**Mus musculus Mrps23, Small ribosomal subunit protein mS23 (entries 1 to 165 of 330)**

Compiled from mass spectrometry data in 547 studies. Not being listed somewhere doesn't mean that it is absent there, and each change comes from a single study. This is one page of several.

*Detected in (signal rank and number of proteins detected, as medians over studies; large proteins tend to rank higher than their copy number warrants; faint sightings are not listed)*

hepatoma cells	no. 780 of 8600 (1 study)
intestinal epithelial cells	no. 740 of 7300 (1 study)
intestinal crypts	no. 620 of 4100 (1 study)
pancreatic cancer organoids	no. 820 of 5100 (1 study)
cardiomyocytes	no. 1000 of 5800 (2 studies, 780 to 1300)
J774A.1 cells	no. 1200 of 5900 (1 study)
Neuro-2a cells	no. 1200 of 5200 (4 studies, 940 to 1400)
brown adipose tissue	no. 1000 of 3800 (12 studies, middle half 820 to 1200)
KP-1 cells	no. 1000 of 3600 (1 study)
right ventricle	no. 1200 of 4800 (4 studies, 910 to 1700)
pluripotent stem cells	no. 1400 of 7000 (1 study)
C2C12 myotubes	no. 1000 of 3600 (3 studies, 500 to 1700)
small intestine epithelium	no. 1100 of 4200 (2 studies, 920 to 1300)
Pfa1 cells	no. 1100 of 4100 (1 study)
small cell lung cancer cells	no. 1300 of 5700 (1 study)
adipose tissue	no. 1400 of 6500 (1 study)
skeletal muscle fibers	no. 790 of 1800 (1 study)
immortalized bone marrow-derived macrophages	no. 1200 of 4400 (5 studies, 1100 to 3000)
left ventricle	no. 1300 of 4700 (6 studies, 880 to 1700)
heart infarct border zone	no. 1000 of 2900 (1 study)
left atrium	no. 1400 of 5300 (2 studies, 860 to 1900)
RAW264.7 cells	no. 1400 of 5300 (3 studies, 1300 to 2000)
kidney tubules	no. 1500 of 6100 (2 studies)
right atrium	no. 1400 of 5500 (2 studies, 830 to 2000)
primary hepatocytes	no. 1400 of 4900 (2 studies)
KPK cells	no. 1200 of 3700 (1 study)
CT26 cells	no. 910 of 2100 (1 study)
hematopoietic progenitor cells	no. 1600 of 6600 (1 study)
gastric epithelial cells	no. 1300 of 4400 (1 study)
pancreatic epithelial cells	no. 1500 of 5400 (1 study)
spinal cord stem cell cultures	no. 1400 of 4900 (1 study)
mIMCD-3 cells	no. 1400 of 5100 (2 studies, 1300 to 1500)
LLC cells	no. 1500 of 5500 (1 study)
primary myoblasts	no. 1500 of 5000 (2 studies, 1400 to 1600)
muscle satellite cells	no. 1100 of 2700 (1 study)
neuroblastoma tumor	no. 1900 of 8200 (2 studies, 1900 to 2000)
B16 cells	no. 1600 of 5600 (1 study)
jejunum	no. 1800 of 6700 (2 studies)
immortalized macrophages	no. 1300 of 3400 (2 studies, 710 to 1900)
BV-2 cells	no. 1800 of 6200 (3 studies, 1300 to 2900)
intestinal organoids	no. 1500 of 4600 (3 studies, 1100 to 1700)
embryonic stem cells	no. 1600 of 5000 (25 studies, middle half 1400 to 2100)
Y1 cells	no. 1300 of 3400 (1 study)
MEF cells	no. 1700 of 5100 (1 study)
heart	no. 1400 of 3700 (31 studies, middle half 1100 to 1600)
activated splenocytes	no. 1700 of 5000 (1 study)
colon absorptive progenitor cells	no. 960 of 1600 (1 study)
colon epithelium (Mus musculus with Citrobacter rodentium)	no. 1900 of 6300 (1 study)
liver-recruited macrophages	no. 1600 of 4600 (1 study)
mini-oocytes	no. 1900 of 6000 (1 study)
Pfa1 embryonic fibroblasts	no. 1100 of 1900 (1 study)
oocytes	no. 1700 of 4700 (2 studies, 1400 to 1900)
astrocytes	no. 2000 of 6800 (2 studies, 1700 to 2400)
colon crypt stem cells	no. 990 of 1600 (1 study)
GT1-7 cells	no. 1600 of 4200 (1 study)
embryonic fibroblasts	no. 2000 of 6400 (21 studies, middle half 1800 to 2300)
colon	no. 2200 of 7500 (5 studies, 2100 to 3100)
kidney	no. 1800 of 5200 (22 studies, middle half 1600 to 2200)
Hoxb8-derived macrophages	no. 1800 of 5100 (2 studies, 1300 to 2400)
CD4+ T cells	no. 2100 of 7100 (6 studies, 1800 to 3800)
Hepa 1-6 cells	no. 2000 of 6100 (2 studies, 1900 to 2200)
tibialis anterior muscle	no. 1400 of 3000 (1 study)
AML12 cells	no. 2000 of 5800 (2 studies, 1900 to 2100)
lymph node T cells	no. 2200 of 7000 (1 study)
BMA3.1A7 cells	no. 1900 of 5500 (1 study)
liver	no. 1900 of 5100 (77 studies, middle half 1600 to 2100)
cecal submucosal edema	no. 1200 of 2100 (1 study)
LM3 cells	no. 2000 of 5800 (1 study)
spinal cord neural stem cells	no. 2000 of 5400 (1 study)
RAW264.7 cells (Mus musculus with Streptococcus suis)	no. 1400 of 2800 (1 study)
macrophages	no. 2000 of 5500 (2 studies, 1900 to 2100)
splenic red pulp macrophages	no. 2200 of 6400 (1 study)
cortical cultures	no. 1800 of 4200 (1 study)
iKras PDAC cells	no. 1900 of 5100 (1 study)
thymus	no. 2400 of 7800 (3 studies, 1300 to 2700)
cultured microglia	no. 2300 of 7000 (1 study)
γδT17 cells	no. 2200 of 6100 (1 study)
pancreatic cancer cells	no. 2300 of 7100 (1 study)
retinal progenitor cells	no. 1900 of 4700 (1 study)
gastruloids	no. 2000 of 5000 (1 study)
hippocampal neurons	no. 2400 of 7300 (2 studies, 2200 to 2500)
skin fibroblasts	no. 2000 of 5400 (1 study)
MPC3 cells	no. 1400 of 2500 (1 study)
hepatocytes	no. 1800 of 3900 (5 studies, 630 to 3900)
blood progenitor cells	no. 2600 of 8300 (1 study)
soleus muscle	no. 2000 of 4900 (4 studies, 1500 to 2500)
preCFU-E bone marrow progenitors	no. 1900 of 4400 (1 study)
Purkinje cells	no. 1500 of 2600 (1 study)
CD8+ T cells	no. 2400 of 6700 (12 studies, middle half 1800 to 2700)
cortical cultures (Mus musculus with Human alphaherpesvirus 1)	no. 1900 of 4100 (1 study)
heart left ventricle	no. 1900 of 4200 (5 studies, 920 to 2800)
large intestine	no. 2500 of 7300 (1 study)
cerebellum	no. 2300 of 6300 (6 studies, 230 to 3800)
blastocyst	no. 2000 of 4400 (3 studies, 1600 to 3200)
alveolar macrophages	no. 1900 of 4000 (1 study)
inhibitory forebrain neurons	no. 1800 of 3800 (1 study)
lung fibroblasts	no. 2500 of 7100 (1 study)
tenocytes	no. 2400 of 6200 (1 study)
fetal liver HSPCs	no. 1800 of 3800 (1 study)
cecum	no. 2000 of 4200 (1 study)
skeletal muscle	no. 1900 of 3800 (8 studies, middle half 1700 to 2100)
osteoclasts	no. 1800 of 3400 (1 study)
Hoxb8 progenitor cells	no. 2100 of 4800 (1 study)
fibroblasts	no. 2400 of 6400 (2 studies, 2300 to 2600)
diaphragm	no. 2400 of 6100 (1 study)
peritoneal macrophages	no. 2500 of 6800 (1 study)
intestine	no. 2700 of 7600 (3 studies, 2200 to 2700)
cortical neurons	no. 2300 of 5500 (7 studies, 1700 to 3400)
proximal colon	no. 2400 of 5900 (1 study)
reprogrammed hepatocytes	no. 1900 of 3800 (1 study)
lung adenocarcinoma cells	no. 2300 of 5500 (1 study)
gastrocnemius muscle	no. 1800 of 3400 (3 studies, 1800 to 2000)
NIH-3T3 cells	no. 2100 of 4600 (6 studies, 1800 to 2800)
quadriceps muscle	no. 2000 of 4200 (2 studies, 1700 to 2300)
Ba/F3 cells	no. 2200 of 4900 (3 studies, 2000 to 2300)
pre-B cells	no. 1700 of 3000 (2 studies, 1500 to 1900)
somites	no. 2700 of 7500 (1 study)
cancer-associated fibroblasts	no. 2300 of 5500 (1 study)
T cells	no. 2500 of 6100 (3 studies, 1900 to 2500)
neural stem cells	no. 2000 of 4000 (3 studies, 1700 to 2600)
spermatogonia	no. 2500 of 5900 (2 studies, 1500 to 3400)
nucleus accumbens	no. 2300 of 5400 (1 study)
ML-1 cells	no. 2700 of 7000 (1 study)
spermatocytes	no. 2700 of 7000 (1 study)
kidney medullary cells	no. 2100 of 4200 (1 study)
E0771 cells	no. 2500 of 6000 (1 study)
cardiac outflow tract	no. 2500 of 6200 (1 study)
head	no. 2500 of 5800 (1 study)
dentate gyrus granule cell layer	no. 2000 of 3700 (1 study)
midbrain	no. 2300 of 5100 (1 study)
anterior presomitic mesoderm	no. 2800 of 7500 (1 study)
olfactory bulb	no. 2200 of 4800 (2 studies, 1900 to 2600)
hippocampal CA pyramidal cell layer	no. 2000 of 3800 (1 study)
gonadal adipose tissue	no. 2600 of 6400 (1 study)
NCU10K cells	no. 2000 of 3600 (1 study)
glomerulus	no. 2400 of 5100 (4 studies, 1900 to 3700)
frontal cortex	no. 2400 of 5400 (2 studies, 2200 to 2700)
bone marrow-derived dendritic cells (Mus musculus with Murine coronavirus)	no. 1700 of 2600 (1 study)
distal colon	no. 2600 of 6000 (1 study)
subcutaneous adipose tissue	no. 3100 of 8700 (1 study)
hypothalamus	no. 2700 of 6300 (5 studies, 2500 to 2900)
posterior presomitic mesoderm	no. 2900 of 7400 (1 study)
morula	no. 1900 of 3300 (1 study)
MIN6 cells	no. 2500 of 5600 (2 studies, 1800 to 3300)
brain endothelial cells	no. 2500 of 5500 (3 studies, 2500 to 3100)
bEnd.3 cells	no. 2500 of 5300 (2 studies, 2200 to 2800)
tendon	no. 2100 of 3600 (1 study)
preMegE bone marrow progenitors	no. 2200 of 4200 (1 study)
full-grown oocytes	no. 2200 of 4200 (1 study)
bone marrow-derived dendritic cells	no. 1900 of 2900 (2 studies, 1700 to 2000)
thalamus	no. 3300 of 8800 (1 study)
spleen	no. 2900 of 7000 (10 studies, middle half 2100 to 3400)
pelvis	no. 2700 of 6100 (1 study)
ileum	no. 2700 of 6100 (1 study)
cytotoxic T cells	no. 2900 of 6600 (5 studies, 1700 to 3100)
IMG microglial cells	no. 3100 of 7700 (2 studies, 2800 to 3500)
aorta	no. 2300 of 4200 (2 studies, 1800 to 2800)
Th2 cells	no. 3000 of 7200 (2 studies, 2000 to 4000)
cultured hippocampal neurons	no. 2400 of 4400 (1 study)
CGR8 cells	no. 2800 of 6000 (1 study)
back skin	no. 2100 of 3600 (1 study)
hippocampus	no. 2600 of 5500 (21 studies, middle half 2200 to 3000)
kidney glomerulus	no. 3400 of 8800 (1 study)
CLU177 cells	no. 2300 of 4100 (1 study)
femur	no. 2800 of 6200 (1 study)